== Bos taurus Mitochondrial fission 1 protein (FIS1) ==

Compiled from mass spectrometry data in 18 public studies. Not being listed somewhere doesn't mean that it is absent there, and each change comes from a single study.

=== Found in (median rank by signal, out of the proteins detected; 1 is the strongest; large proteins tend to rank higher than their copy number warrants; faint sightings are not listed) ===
- myoblasts | no. 200 of 4800 (1 study)
- granulosa cells | no. 580 of 4100 (1 study)
- 8-12 cell embryo | no. 470 of 1600 (1 study)
- embryo | no. 540 of 1700 (1 study)
- 4-6 cell embryo | no. 620 of 1600 (1 study)
- kidney | no. 1500 of 5200 (1 study)
- sperm | no. 850 of 1700 (3 studies, 780 to 1100)
- cerebral cortex | no. 720 of 1200 (1 study)
- submandibular gland | no. 1300 of 3100 (1 study)
- vitreous humor | no. 780 of 1200 (1 study)
- cumulus cells | no. 1200 of 2100 (1 study)
- testis | no. 1900 of 4400 (1 study)
- anterior pituitary | no. 1700 of 3800 (1 study)
- blastocyst | no. 1300 of 2000 (1 study)
- MDBK cells (Bos taurus with Caprine alphaherpesvirus 1) | no. 1800 of 3100 (1 study)
- MDBK cells | no. 1900 of 3100 (1 study)
- rumen epithelium | no. 1900 of 3000 (1 study)

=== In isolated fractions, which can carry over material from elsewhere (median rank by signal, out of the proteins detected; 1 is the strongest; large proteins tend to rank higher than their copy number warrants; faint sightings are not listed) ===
- rod outer segments, membranes | no. 180 of 2900 (1 study)
- heart, mitochondria | no. 320 of 3500 (1 study)

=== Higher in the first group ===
- primary bovine myoblast lines derived from skeletal muscle and expanded in culture; conventional differentiation medium vs undifferentiated myoblasts in myoblast medium: 1.4× (n=2)